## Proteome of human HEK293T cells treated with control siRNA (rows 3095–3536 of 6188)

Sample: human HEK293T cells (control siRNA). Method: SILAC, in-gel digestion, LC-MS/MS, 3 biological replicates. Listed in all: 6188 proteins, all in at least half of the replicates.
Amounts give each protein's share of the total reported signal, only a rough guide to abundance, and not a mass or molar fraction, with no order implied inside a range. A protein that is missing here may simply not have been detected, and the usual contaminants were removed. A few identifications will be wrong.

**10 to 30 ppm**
A0A1W2PRB8 (Cofactor required for Sp1 transcriptional activation subunit 6); ABCC4 (ATP-binding cassette sub-family C member 4) [O15439]; ABHD11 (sn-1-specific diacylglycerol lipase ABHD11) [Q8NFV4]; ABHD12 (Lysophosphatidylserine lipase ABHD12) [Q8N2K0]; ACAP2 (Arf-GAP with coiled-coil, ANK repeat and PH domain-containing protein 2) [Q15057]; AFF4 (AF4/FMR2 family member 4) [Q9UHB7]; AGAP3 (Arf-GAP with GTPase, ANK repeat and PH domain-containing protein 3) [Q96P47]; AKT3 (RAC-gamma serine/threonine-protein kinase) [Q9Y243]; ALCAM (CD166 antigen) [Q13740]; ALDH1L1 (Cytosolic 10-formyltetrahydrofolate dehydrogenase) [O75891]; ALG1 (Chitobiosyldiphosphodolichol beta-mannosyltransferase) [Q9BT22]; AP1G2 (AP-1 complex subunit gamma-like 2) [O75843]; AP1S1 (AP-1 complex subunit sigma-1A) [P61966]; AP1S2 (AP-1 complex subunit sigma-2) [P56377]; APAF1 (Apoptotic protease-activating factor 1) [O14727]; APIP (Methylthioribulose-1-phosphate dehydratase) [Q96GX9]; ARAF (Serine/threonine-protein kinase A-Raf) [P10398]; ARAP1 (Arf-GAP with Rho-GAP domain, ANK repeat and PH domain-containing protein 1) [Q96P48]; ARGLU1 (Arginine and glutamate-rich protein 1) [Q9NWB6]; ARHGEF12 (Rho guanine nucleotide exchange factor 12) [Q9NZN5].
ARHGEF18 (Rho guanine nucleotide exchange factor 18) [Q6ZSZ5]; ARID3A (AT-rich interactive domain-containing protein 3A) [Q99856]; ARK2N (Protein ARK2N) [Q96B23]; AS3MT (Arsenite methyltransferase) [Q9HBK9]; ASCC2 (Activating signal cointegrator 1 complex subunit 2) [Q9H1I8]; ATAD1 (Outer mitochondrial transmembrane helix translocase) [Q8NBU5]; ATE1 (Arginyl-tRNA--protein transferase 1) [O95260]; ATF3 (Cyclic AMP-dependent transcription factor ATF-3) [P18847]; ATG16L1 (Autophagy-related protein 16-1) [Q676U5]; ATG2B (Autophagy-related protein 2 homolog B) [Q96BY7]; ATG4B (Cysteine protease ATG4B) [Q9Y4P1]; ATG5 (Autophagy protein 5) [Q9H1Y0]; ATM (Serine-protein kinase ATM) [Q13315]; ATP13A1 (Endoplasmic reticulum transmembrane helix translocase) [Q9HD20]; ATP6V0A2 (V-type proton ATPase 116 kDa subunit a 2) [Q9Y487]; ATP6V1F (V-type proton ATPase subunit F) [Q16864]; B3GAT3 (Galactosylgalactosylxylosylprotein 3-beta-glucuronosyltransferase 3) [O94766]; BAG5 (BAG family molecular chaperone regulator 5) [Q9UL15]; BCAT2 (Branched-chain-amino-acid aminotransferase, mitochondrial) [O15382]; BLTP3A (Bridge-like lipid transfer protein family member 3A) [Q6BDS2].
BOP1 (Ribosome biogenesis protein BOP1) [Q14137]; BPGM (Bisphosphoglycerate mutase) [P07738]; BPHL (Serine hydrolase BPHL) [Q86WA6]; BPNT2 (Golgi-resident adenosine 3',5'-bisphosphate 3'-phosphatase) [Q9NX62]; BRAT1 (Integrator complex assembly factor BRAT1) [Q6PJG6]; BUB1B (Mitotic checkpoint serine/threonine-protein kinase BUB1 beta) [O60566]; C17orf75 (Protein Njmu-R1) [Q9HAS0]; C19orf25 (UPF0449 protein C19orf25) [Q9UFG5]; C8orf33 (UPF0488 protein C8orf33) [Q9H7E9]; CAMK1 (Calcium/calmodulin-dependent protein kinase type 1) [Q14012]; CAMK2G (Calcium/calmodulin-dependent protein kinase type II subunit gamma) [Q13555]; CAMLG (Guided entry of tail-anchored proteins factor CAMLG) [P49069]; CASK (Peripheral plasma membrane protein CASK) [O14936]; CASKIN2 (Caskin-2) [Q8WXE0]; CASP6 (Caspase-6) [P55212]; CCDC25 (Coiled-coil domain-containing protein 25) [Q86WR0]; CCDC50 (Coiled-coil domain-containing protein 50) [Q8IVM0]; CCDC88A (Girdin) [Q3V6T2]; CCS (Copper chaperone for superoxide dismutase) [O14618]; CCZ1/CCZ1B (Vacuolar fusion protein CCZ1 homolog) [P86791].
CD47 (Leukocyte surface antigen CD47) [Q08722]; CD81 (CD81 antigen) [P60033]; CDC42EP1 (Cdc42 effector protein 1) [Q00587]; CDC45 (Cell division control protein 45 homolog) [O75419]; CDK7 (Cyclin-dependent kinase 7) [P50613]; CDS2 (Phosphatidate cytidylyltransferase 2) [O95674]; CEP43 (Centrosomal protein 43) [O95684]; CEP97 (Centrosomal protein of 97 kDa) [Q8IW35]; CFAP298 (Cilia- and flagella-associated protein 298) [P57076]; CFAP36 (Cilia- and flagella-associated protein 36) [Q96G28]; CHD1 (Chromodomain-helicase-DNA-binding protein 1) [O14646]; CHD7 (Chromodomain-helicase-DNA-binding protein 7) [Q9P2D1]; CHMP1B (Charged multivesicular body protein 1b) [Q7LBR1]; CHRAC1 (Chromatin accessibility complex protein 1) [Q9NRG0]; CLCC1 (Chloride channel CLIC-like protein 1) [Q96S66]; CLN6 (Ceroid-lipofuscinosis neuronal protein 6) [Q9NWW5]; CLP1 (Polyribonucleotide 5'-hydroxyl-kinase Clp1) [Q92989]; CNPY3 (Protein canopy homolog 3) [Q9BT09]; COG8 (Conserved oligomeric Golgi complex subunit 8) [Q96MW5]; COMMD3 (COMM domain-containing protein 3) [Q9UBI1].
COMMD4 (COMM domain-containing protein 4) [Q9H0A8]; COQ6 (Ubiquinone biosynthesis monooxygenase COQ6, mitochondrial) [Q9Y2Z9]; COX17 (Cytochrome c oxidase copper chaperone) [Q14061]; COX7A2 (Cytochrome c oxidase subunit 7A2, mitochondrial) [P14406]; CROCC (Rootletin) [Q5TZA2]; CRYZL1 (Quinone oxidoreductase-like protein 1) [O95825]; CTDP1 (RNA polymerase II subunit A C-terminal domain phosphatase) [Q9Y5B0]; CTTNBP2NL (CTTNBP2 N-terminal-like protein) [Q9P2B4]; CUL4A (Cullin-4A) [Q13619]; CUSTOS (Protein CUSTOS) [Q96C57]; DCAKD (Dephospho-CoA kinase domain-containing protein) [Q8WVC6]; DCK (Deoxycytidine kinase) [P27707]; DCTN6 (Dynactin subunit 6) [O00399]; DDAH2 (Putative hydrolase DDAH2) [O95865]; DHPS (Deoxyhypusine synthase) [P49366]; DNAJA4 (DnaJ homolog subfamily A member 4) [Q8WW22]; DNAJB6 (DnaJ homolog subfamily B member 6) [O75190]; DSN1 (Kinetochore-associated protein DSN1 homolog) [Q9H410]; DTNA (Dystrobrevin alpha) [Q9Y4J8]; DUSP12 (Dual specificity protein phosphatase 12) [Q9UNI6].
DYNLL2 (Dynein light chain 2, cytoplasmic) [Q96FJ2]; EDRF1 (Erythroid differentiation-related factor 1) [Q3B7T1]; EIF4EBP1 (Eukaryotic translation initiation factor 4E-binding protein 1) [Q13541]; ELOA (Elongin-A) [Q14241]; EMC8 (ER membrane protein complex subunit 8) [O43402]; ENPP1 (Ectonucleotide pyrophosphatase/phosphodiesterase family member 1) [P22413]; ERAL1 (GTPase Era, mitochondrial) [O75616]; ERCC2 (General transcription and DNA repair factor IIH helicase subunit XPD) [P18074]; ERCC4 (DNA repair endonuclease XPF) [Q92889]; EXOC6 (Exocyst complex component 6) [Q8TAG9]; EXOSC8 (Exosome complex component RRP43) [Q96B26]; EYA3 (Protein phosphatase EYA3) [Q99504]; F11R (Junctional adhesion molecule A) [Q9Y624]; FAM118B (Protein FAM118B) [Q9BPY3]; FAM91A1 (Protein FAM91A1) [Q658Y4]; FASTKD2 (FAST kinase domain-containing protein 2, mitochondrial) [Q9NYY8]; FBXL18 (F-box/LRR-repeat protein 18) [Q96ME1]; FDX1 (Adrenodoxin, mitochondrial) [P10109]; FHIP2A (FHF complex subunit HOOK interacting protein 2A) [Q5W0V3]; FN1 (Fibronectin) [P02751].
FRA10AC1 (Protein FRA10AC1) [Q70Z53]; FRYL (Protein furry homolog-like) [O94915]; FUCA1 (Tissue alpha-L-fucosidase) [P04066]; FUCA2 (Plasma alpha-L-fucosidase) [Q9BTY2]; GABPA (GA-binding protein alpha chain) [Q06546]; GALNT7 (N-acetylgalactosaminyltransferase 7) [Q86SF2]; GATB (Glutamyl-tRNA(Gln) amidotransferase subunit B, mitochondrial) [O75879]; GGA2 (ADP-ribosylation factor-binding protein GGA2) [Q9UJY4]; GINS1 (DNA replication complex GINS protein PSF1) [Q14691]; GINS2 (DNA replication complex GINS protein PSF2) [Q9Y248]; GIT1 (ARF GTPase-activating protein GIT1) [Q9Y2X7]; GLE1 (mRNA export factor GLE1) [Q53GS7]; GNB1L (Guanine nucleotide-binding protein subunit beta-like protein 1) [Q9BYB4]; GNG12 (Guanine nucleotide-binding protein G(I)/G(S)/G(O) subunit gamma-12) [Q9UBI6]; GPAA1 (GPI-anchor transamidase component GPAA1) [O43292]; GPX8 (Probable glutathione peroxidase 8) [Q8TED1]; GTF2A1 (Transcription initiation factor IIA subunit 1) [P52655]; GTF2A2 (Transcription initiation factor IIA subunit 2) [P52657]; GTF2E2 (Transcription initiation factor IIE subunit beta) [P29084]; GTPBP3 (5-taurinomethyluridine-[tRNA] synthase subunit GTPB3, mitochondrial) [Q969Y2].
H3BN98 (40S ribosomal protein S15a); HACD2 (Very-long-chain (3R)-3-hydroxyacyl-CoA dehydratase 2) [Q6Y1H2]; HACL1 (2-hydroxyacyl-CoA lyase 1) [Q9UJ83]; HARS2 (Histidine--tRNA ligase, mitochondrial) [P49590]; HDHD2 (Haloacid dehalogenase-like hydrolase domain-containing protein 2) [Q9H0R4]; HERC1 (Probable E3 ubiquitin-protein ligase HERC1) [Q15751]; HLA-C (HLA class I histocompatibility antigen, C alpha chain) [P10321]; HLCS (Biotin--protein ligase) [P50747]; HSCB (Iron-sulfur cluster co-chaperone protein HscB) [Q8IWL3]; HSPA12A (Heat shock 70 kDa protein 12A) [O43301]; IAH1 (Isoamyl acetate-hydrolyzing esterase 1 homolog) [Q2TAA2]; IFT172 (Intraflagellar transport protein 172 homolog) [Q9UG01]; IFT74 (Intraflagellar transport protein 74 homolog) [Q96LB3]; IKBKB (Inhibitor of nuclear factor kappa-B kinase subunit beta) [O14920]; INTS14 (Integrator complex subunit 14) [Q96SY0]; INTS2 (Integrator complex subunit 2) [Q9H0H0]; INTS4 (Integrator complex subunit 4) [Q96HW7]; INTS5 (Integrator complex subunit 5) [Q6P9B9]; INTS7 (Integrator complex subunit 7) [Q9NVH2]; IQCB1 (IQ calmodulin-binding motif-containing protein 1) [Q15051].
ISOC2 (Isochorismatase domain-containing protein 2) [Q96AB3]; ITSN1 (Intersectin-1) [Q15811]; JMJD6 (Bifunctional arginine demethylase and lysyl-hydroxylase JMJD6) [Q6NYC1]; KAT7 (Histone acetyltransferase KAT7) [O95251]; KAT8 (Histone acetyltransferase KAT8) [Q9H7Z6]; KDELR1 (ER lumen protein-retaining receptor 1) [P24390]; KIF14 (Kinesin-like protein KIF14) [Q15058]; KIF3A (Kinesin-like protein KIF3A) [Q9Y496]; KMT2A (Histone-lysine N-methyltransferase 2A) [Q03164]; KRR1 (KRR1 small subunit processome component homolog) [Q13601]; KTI12 (Protein KTI12 homolog) [Q96EK9]; LAGE3 (EKC/KEOPS complex subunit LAGE3) [Q14657]; LCLAT1 (Lysocardiolipin acyltransferase 1) [Q6UWP7]; LCMT1 (Leucine carboxyl methyltransferase 1) [Q9UIC8]; LIN28B (Protein lin-28 homolog B) [Q6ZN17]; LPCAT2 (Lysophosphatidylcholine acyltransferase 2) [Q7L5N7]; LPP (Lipoma-preferred partner) [Q93052]; LRATD2 (Protein LRATD2) [Q96KN1]; LRRC57 (Leucine-rich repeat-containing protein 57) [Q8N9N7]; LRWD1 (Leucine-rich repeat and WD repeat-containing protein 1) [Q9UFC0].
LSM14B (Protein LSM14 homolog B) [Q9BX40]; MAEA (E3 ubiquitin-protein transferase MAEA) [Q7L5Y9]; MAGT1 (Dolichyl-diphosphooligosaccharide--protein glycosyltransferase subunit MAGT1) [Q9H0U3]; MAP1LC3B/MAP1LC3B2 (Microtubule-associated protein 1 light chain 3 beta) [Q9GZQ8]; MAP2K3 (Dual specificity mitogen-activated protein kinase kinase 3) [P46734]; MAP7 (Ensconsin) [Q14244]; MAP7D2 (MAP7 domain-containing protein 2) [Q96T17]; MAPK8 (Mitogen-activated protein kinase 8) [P45983]; MAPK9 (Mitogen-activated protein kinase 9) [P45984]; MAPKAPK3 (MAP kinase-activated protein kinase 3) [Q16644]; MASTL (Serine/threonine-protein kinase greatwall) [Q96GX5]; MBLAC2 (Acyl-coenzyme A thioesterase MBLAC2) [Q68D91]; MBNL2 (Muscleblind-like protein 2) [Q5VZF2]; MCCC1 (Methylcrotonoyl-CoA carboxylase subunit alpha, mitochondrial) [Q96RQ3]; MCFD2 (Multiple coagulation factor deficiency protein 2) [Q8NI22]; MEA1 (Male-enhanced antigen 1) [Q16626]; MEAK7 (MTOR-associated protein MEAK7) [Q6P9B6]; MECR (Enoyl-[acyl-carrier-protein] reductase, mitochondrial) [Q9BV79]; MED12 (Mediator of RNA polymerase II transcription subunit 12) [Q93074]; MED15 (Mediator of RNA polymerase II transcription subunit 15) [Q96RN5].
MEMO1 (Protein MEMO1) [Q9Y316]; MGARP (Protein MGARP) [Q8TDB4]; MIB1 (E3 ubiquitin-protein ligase MIB1) [Q86YT6]; MIPEP (Mitochondrial intermediate peptidase) [Q99797]; MLST8 (Target of rapamycin complex subunit LST8) [Q9BVC4]; MMGT1 (ER membrane protein complex subunit 5) [Q8N4V1]; MORC2 (ATPase MORC2) [Q9Y6X9]; MRM3 (rRNA methyltransferase 3, mitochondrial) [Q9HC36]; MRPL14 (Large ribosomal subunit protein uL14m) [Q6P1L8]; MRPL17 (Large ribosomal subunit protein bL17m) [Q9NRX2]; MRPL18 (Large ribosomal subunit protein uL18m) [Q9H0U6]; MRPL2 (Large ribosomal subunit protein uL2m) [Q5T653]; MRPL20 (Large ribosomal subunit protein bL20m) [Q9BYC9]; MRPL22 (Large ribosomal subunit protein uL22m) [Q9NWU5]; MRPL27 (Large ribosomal subunit protein bL27m) [Q9P0M9]; MRPL30 (Large ribosomal subunit protein uL30m) [Q8TCC3]; MRPL44 (Large ribosomal subunit protein mL44) [Q9H9J2]; MRPL50 (Large ribosomal subunit protein mL50) [Q8N5N7]; MRPL55 (Large ribosomal subunit protein mL55) [Q7Z7F7]; MRPS17 (Small ribosomal subunit protein uS17m) [Q9Y2R5].
MRPS24 (Small ribosomal subunit protein uS3m) [Q96EL2]; MRPS28 (Small ribosomal subunit protein bS1m) [Q9Y2Q9]; MRPS33 (Small ribosomal subunit protein mS33) [Q9Y291]; MSI1 (RNA-binding protein Musashi homolog 1) [O43347]; MSI2 (RNA-binding protein Musashi homolog 2) [Q96DH6]; MSRA (Mitochondrial peptide methionine sulfoxide reductase) [Q9UJ68]; MTARC1 (Mitochondrial amidoxime-reducing component 1) [Q5VT66]; MTMR6 (Phosphatidylinositol-3,5-bisphosphate 3-phosphatase MTMR6) [Q9Y217]; MTX2 (Metaxin-2) [O75431]; MYL1/MYL3 (Myosin light chain 1/3, skeletal muscle isoform) [P05976]; N4BP1 (NEDD4-binding protein 1) [O75113]; NAF1 (H/ACA ribonucleoprotein complex non-core subunit NAF1) [Q96HR8]; NCAPH2 (Condensin-2 complex subunit H2) [Q6IBW4]; NCK1 (SH2/SH3 adapter protein NCK1) [P16333]; NDUFA13 (NADH dehydrogenase [ubiquinone] 1 alpha subcomplex subunit 13) [Q9P0J0]; NDUFAF3 (NADH dehydrogenase [ubiquinone] 1 alpha subcomplex assembly factor 3) [Q9BU61]; NDUFB4 (NADH dehydrogenase [ubiquinone] 1 beta subcomplex subunit 4) [O95168]; NDUFV3 (NADH dehydrogenase [ubiquinone] flavoprotein 3, mitochondrial) [P56181]; NEFL (Neurofilament light polypeptide) [P07196]; NEK7 (Serine/threonine-protein kinase Nek7) [Q8TDX7].
NGLY1 (Peptide-N(4)-(N-acetyl-beta-glucosaminyl)asparagine amidase) [Q96IV0]; NOP10 (H/ACA ribonucleoprotein complex subunit 3) [Q9NPE3]; NOP53 (Ribosome biogenesis protein NOP53) [Q9NZM5]; NOP9 (Nucleolar protein 9) [Q86U38]; NOSIP (Nitric oxide synthase-interacting protein) [Q9Y314]; NPTN (Neuroplastin) [Q9Y639]; NRDE2 (Nuclear exosome regulator NRDE2) [Q9H7Z3]; NT5C (5'(3')-deoxyribonucleotidase, cytosolic type) [Q8TCD5]; NT5C3A (Cytosolic 5'-nucleotidase 3A) [Q9H0P0]; NUBP1 (Cytosolic Fe-S cluster assembly factor NUBP1) [P53384]; NUDCD2 (NudC domain-containing protein 2) [Q8WVJ2]; NUDT11/NUDT10 (Diphosphoinositol polyphosphate phosphohydrolase 3-beta) [Q96G61]; NUDT12 (NAD-capped RNA hydrolase NUDT12) [Q9BQG2]; NUDT15 (Nucleotide triphosphate diphosphatase NUDT15) [Q9NV35]; NUDT16 (U8 snoRNA-decapping enzyme) [Q96DE0]; NUDT9 (ADP-ribose pyrophosphatase, mitochondrial) [Q9BW91]; NUP37 (Nucleoporin Nup37) [Q8NFH4]; OCIAD1 (OCIA domain-containing protein 1) [Q9NX40]; ODR4 (Protein odr-4 homolog) [Q5SWX8]; OPTN (Optineurin) [Q96CV9].
PACSIN3 (Protein kinase C and casein kinase substrate in neurons protein 3) [Q9UKS6]; PAGR1 (PAXIP1-associated glutamate-rich protein 1) [Q9BTK6]; PARD3 (Partitioning defective 3 homolog) [Q8TEW0]; PBX2 (Pre-B-cell leukemia transcription factor 2) [P40425]; PDLIM7 (PDZ and LIM domain protein 7) [Q9NR12]; PEX11B (Peroxisomal membrane protein 11B) [O96011]; PFKFB3 (6-phosphofructo-2-kinase/fructose-2,6-bisphosphatase 3) [Q16875]; PGGT1B (Geranylgeranyl transferase type-1 subunit beta) [P53609]; PHKG2 (Phosphorylase b kinase gamma catalytic chain, liver/testis isoform) [P15735]; PI4KB (Phosphatidylinositol 4-kinase beta) [Q9UBF8]; PIH1D1 (PIH1 domain-containing protein 1) [Q9NWS0]; PIK3C3 (Phosphatidylinositol 3-kinase catalytic subunit type 3) [Q8NEB9]; PLBD2 (Putative phospholipase B-like 2) [Q8NHP8]; PLD3 (5'-3' exonuclease PLD3) [Q8IV08]; PLXNB2 (Plexin-B2) [O15031]; POLD3 (DNA polymerase delta subunit 3) [Q15054]; POLR1E (DNA-directed RNA polymerase I subunit RPA49) [Q9GZS1]; POLR1F (DNA-directed RNA polymerase I subunit RPA43) [Q3B726]; POLR2J/POLR2J3/POLR2J2 (DNA-directed RNA polymerase II subunit RPB11-a) [P52435]; POLR3D (DNA-directed RNA polymerase III subunit RPC4) [P05423].
POLR3F (DNA-directed RNA polymerase III subunit RPC6) [Q9H1D9]; POP4 (Ribonuclease P protein subunit p29) [O95707]; PPAN (Suppressor of SWI4 1 homolog) [Q9NQ55]; PPIL3 (Peptidyl-prolyl cis-trans isomerase-like 3) [Q9H2H8]; PPM1A (Protein phosphatase 1A) [P35813]; PPM1E (Protein phosphatase 1E) [Q8WY54]; PPOX (Protoporphyrinogen oxidase) [P50336]; PPP1R14B (Protein phosphatase 1 regulatory subunit 14B) [Q96C90]; PPP4C (Serine/threonine-protein phosphatase 4 catalytic subunit) [P60510]; PPP4R1 (Serine/threonine-protein phosphatase 4 regulatory subunit 1) [Q8TF05]; PPP6R2 (Serine/threonine-protein phosphatase 6 regulatory subunit 2) [O75170]; PRAF2 (PRA1 family protein 2) [O60831]; PRCP (Lysosomal Pro-X carboxypeptidase) [P42785]; PRKAA1 (5'-AMP-activated protein kinase catalytic subunit alpha-1) [Q13131]; PRKCD (Protein kinase C delta type) [Q05655]; PRKCI (Protein kinase C iota type) [P41743]; PRPF38B (Pre-mRNA-splicing factor 38B) [Q5VTL8]; PRR12 (Proline-rich protein 12) [Q9ULL5]; PSMG4 (Proteasome assembly chaperone 4) [Q5JS54]; PTGR2 (Prostaglandin reductase 2) [Q8N8N7].
PTGR3 (Prostaglandin reductase 3) [Q8N4Q0]; PTPN9 (Tyrosine-protein phosphatase non-receptor type 9) [P43378]; Q6ZSR9 (Uncharacterized protein FLJ45252); QSOX2 (Sulfhydryl oxidase 2) [Q6ZRP7]; QTRT2 (Queuine tRNA-ribosyltransferase accessory subunit 2) [Q9H974]; RAB11FIP5 (Rab11 family-interacting protein 5) [Q9BXF6]; RABEPK (Rab9 effector protein with kelch motifs) [Q7Z6M1]; RABIF (Guanine nucleotide exchange factor MSS4) [P47224]; RAC3 (Ras-related C3 botulinum toxin substrate 3) [P60763]; RACGAP1 (Rac GTPase-activating protein 1) [Q9H0H5]; RAD21 (Double-strand-break repair protein rad21 homolog) [O60216]; RAD54L2 (Helicase ARIP4) [Q9Y4B4]; RALGAPA1 (Ral GTPase-activating protein subunit alpha-1) [Q6GYQ0]; RANBP10 (Ran-binding protein 10) [Q6VN20]; RAPGEF6 (Rap guanine nucleotide exchange factor 6) [Q8TEU7]; RARS2 (Probable arginine--tRNA ligase, mitochondrial) [Q5T160]; RCCD1 (RCC1 domain-containing protein 1) [A6NED2]; RDH13 (Retinol dehydrogenase 13) [Q8NBN7]; REPIN1 (DNA-binding protein REPIN1) [Q9BWE0]; RETSAT (All-trans-retinol 13,14-reductase) [Q6NUM9].
RFT1 (Man(5)GlcNAc(2)-PP-dolichol translocation protein RFT1) [Q96AA3]; RFX1 (MHC class II regulatory factor RFX1) [P22670]; RGS10 (Regulator of G-protein signaling 10) [O43665]; RHOC (Rho-related GTP-binding protein RhoC) [P08134]; RHOG (Rho-related GTP-binding protein RhoG) [P84095]; RHOT2 (Mitochondrial Rho GTPase 2) [Q8IXI1]; RICTOR (Rapamycin-insensitive companion of mTOR) [Q6R327]; RNF2 (E3 ubiquitin-protein ligase RING2) [Q99496]; RPAP2 (Putative RNA polymerase II subunit B1 CTD phosphatase RPAP2) [Q8IXW5]; RPL36AL (Ribosomal protein eL42-like) [Q969Q0]; RPL39P5/RPL39 (Putative ribosomal protein eL39-like 5) [Q59GN2]; RPP38 (Ribonuclease P protein subunit p38) [P78345]; RPS6KB2 (Ribosomal protein S6 kinase beta-2) [Q9UBS0]; RRAS2 (Ras-related protein R-Ras2) [P62070]; RRS1 (Ribosome biogenesis regulatory protein homolog) [Q15050]; RSRC2 (Arginine/serine-rich coiled-coil protein 2) [Q7L4I2]; RWDD1 (RWD domain-containing protein 1) [Q9H446]; RWDD4 (RWD domain-containing protein 4) [Q6NW29]; SAFB2 (Scaffold attachment factor B2) [Q14151]; SAR1B (Small COPII coat GTPase SAR1B) [Q9Y6B6].
SARM1 (NAD(+) hydrolase SARM1) [Q6SZW1]; SCOC (Short coiled-coil protein) [Q9UIL1]; SCRN3 (Secernin-3) [Q0VDG4]; SELENOI (Ethanolaminephosphotransferase 1) [Q9C0D9]; SENP3 (Sentrin-specific protease 3) [Q9H4L4]; SEZ6L2 (Seizure 6-like protein 2) [Q6UXD5]; SFI1 (Protein SFI1 homolog) [A8K8P3]; SH3PXD2B (SH3 and PX domain-containing protein 2B) [A1X283]; SHOC2 (Leucine-rich repeat protein SHOC-2) [Q9UQ13]; SLAIN1 (SLAIN motif-containing protein 1) [Q8ND83]; SLC30A7 (Zinc transporter 7) [Q8NEW0]; SLC35F6 (Solute carrier family 35 member F6) [Q8N357]; SLC4A7 (Sodium bicarbonate cotransporter 3) [Q9Y6M7]; SMAD5/SMAD1 (Mothers against decapentaplegic homolog 5) [Q99717]; SMARCA1 (SWI/SNF-related matrix-associated actin-dependent regulator of chromatin subfamily A member 1) [P28370]; SMARCB1 (SWI/SNF-related matrix-associated actin-dependent regulator of chromatin subfamily B member 1) [Q12824]; SMG8 (Nonsense-mediated mRNA decay factor SMG8) [Q8ND04]; SNAP23 (Synaptosomal-associated protein 23) [O00161]; SNF8 (Vacuolar-sorting protein SNF8) [Q96H20]; SNU13 (NHP2-like protein 1) [P55769].
SPC25 (Kinetochore protein Spc25) [Q9HBM1]; SPCS1 (Signal peptidase complex subunit 1) [Q9Y6A9]; SPDL1 (Protein Spindly) [Q96EA4]; SPRYD4 (SPRY domain-containing protein 4) [Q8WW59]; SRA1 (Steroid receptor RNA activator 1) [Q9HD15]; SRPK2 (SRSF protein kinase 2) [P78362]; SSR3 (Translocon-associated protein subunit gamma) [Q9UNL2]; STAM2 (Signal transducing adapter molecule 2) [O75886]; STAU2 (Double-stranded RNA-binding protein Staufen homolog 2) [Q9NUL3]; STK11IP (Serine/threonine-protein kinase 11-interacting protein) [Q8N1F8]; STK38L (Serine/threonine-protein kinase 38-like) [Q9Y2H1]; STRIP1 (Striatin-interacting protein 1) [Q5VSL9]; SUGP2 (SURP and G-patch domain-containing protein 2) [Q8IX01]; SUN2 (SUN domain-containing protein 2) [Q9UH99]; SUPT4H1 (Transcription elongation factor SPT4) [P63272]; SURF6 (Surfeit locus protein 6) [O75683]; SV2A (Synaptic vesicle glycoprotein 2A) [Q7L0J3]; SYNJ1 (Synaptojanin-1) [O43426]; SZRD1 (SUZ RNA-binding domain-containing) [Q7Z422]; TAF15 (TATA-binding protein-associated factor 2N) [Q92804].
TAF6 (Transcription initiation factor TFIID subunit 6) [P49848]; TAMM41 (Phosphatidate cytidylyltransferase, mitochondrial) [Q96BW9]; TANC1 (Protein TANC1) [Q9C0D5]; TAOK1 (Serine/threonine-protein kinase TAO1) [Q7L7X3]; TASOR (Protein TASOR) [Q9UK61]; TATDN1 (Deoxyribonuclease TATDN1) [Q6P1N9]; TBCC (Tubulin-specific chaperone C) [Q15814]; TCEAL1 (Transcription elongation factor A protein-like 1) [Q15170]; TIMM10 (Mitochondrial import inner membrane translocase subunit Tim10) [P62072]; TMA16 (Translation machinery-associated protein 16) [Q96EY4]; TMED8 (Protein TMED8) [Q6PL24]; TMEM165 (Putative divalent cation/proton antiporter TMEM165) [Q9HC07]; TMEM209 (Transmembrane protein 209) [Q96SK2]; TMEM41B (Transmembrane protein 41B) [Q5BJD5]; TMEM97 (Sigma intracellular receptor 2) [Q5BJF2]; TOE1 (Target of EGR1 protein 1) [Q96GM8]; TONSL (Tonsoku-like protein) [Q96HA7]; TOR1A (Torsin-1A) [O14656]; TPMT (Thiopurine S-methyltransferase) [P51580]; TRAM1 (Translocating chain-associated membrane protein 1) [Q15629].
TRAPPC12 (Trafficking protein particle complex subunit 12) [Q8WVT3]; TRIM56 (E3 ubiquitin-protein ligase TRIM56) [Q9BRZ2]; TRMT10A (tRNA methyltransferase 10 homolog A) [Q8TBZ6]; TTC19 (Tetratricopeptide repeat protein 19, mitochondrial) [Q6DKK2]; TTC27 (Tetratricopeptide repeat protein 27) [Q6P3X3]; TTC5 (Tetratricopeptide repeat protein 5) [Q8N0Z6]; TTN (Titin) [Q8WZ42]; UBE2T (Ubiquitin-conjugating enzyme E2 T) [Q9NPD8]; UBE2V2 (Ubiquitin-conjugating enzyme E2 variant 2) [Q15819]; ULK3 (Serine/threonine-protein kinase ULK3) [Q6PHR2]; UNG (Uracil-DNA glycosylase) [P13051]; UNK (RING finger protein unkempt homolog) [Q9C0B0]; UPP1 (Uridine phosphorylase 1) [Q16831]; UQCRB (Cytochrome b-c1 complex subunit 7) [P14927]; USP22/USP27X (Ubiquitin carboxyl-terminal hydrolase 22) [Q9UPT9]; UTP25 (U3 small nucleolar RNA-associated protein 25 homolog) [Q68CQ4]; VARS2 (Valine--tRNA ligase, mitochondrial) [Q5ST30]; VMA21 (Vacuolar ATPase assembly integral membrane protein VMA21) [Q3ZAQ7]; VPS11 (Vacuolar protein sorting-associated protein 11 homolog) [Q9H270]; VPS18 (Vacuolar protein sorting-associated protein 18 homolog) [Q9P253].
VPS25 (Vacuolar protein-sorting-associated protein 25) [Q9BRG1]; VPS28 (Vacuolar protein sorting-associated protein 28 homolog) [Q9UK41]; VTI1B (Vesicle transport through interaction with t-SNAREs homolog 1B) [Q9UEU0]; WASF2 (Actin-binding protein WASF2) [Q9Y6W5]; WASHC3 (WASH complex subunit 3) [Q9Y3C0]; WDFY1 (WD repeat and FYVE domain-containing protein 1) [Q8IWB7]; WDR4 (tRNA (guanine-N(7)-)-methyltransferase non-catalytic subunit WDR4) [P57081]; WDR43 (WD repeat-containing protein 43) [Q15061]; WDR62 (WD repeat-containing protein 62) [O43379]; WTAP (Pre-mRNA-splicing regulator WTAP) [Q15007]; XPO4 (Exportin-4) [Q9C0E2]; YIF1B (Protein YIF1B) [Q5BJH7]; YIPF5 (Protein YIPF5) [Q969M3]; YTHDC1 (YTH domain-containing protein 1) [Q96MU7]; ZC3H7A (Zinc finger CCCH domain-containing protein 7A) [Q8IWR0]; ZFP91 (E3 ubiquitin-protein ligase ZFP91) [Q96JP5]; ZNF318 (Zinc finger protein 318) [Q5VUA4]; ZNF629 (Zinc finger protein 629) [Q9UEG4]; ZNF687 (Zinc finger protein 687) [Q8N1G0]; ZNHIT2 (Zinc finger HIT domain-containing protein 2) [Q9UHR6].
ZWILCH (Protein zwilch homolog) [Q9H900]; ZWINT (Outer kinetochore KNL1 complex subunit ZWINT) [O95229].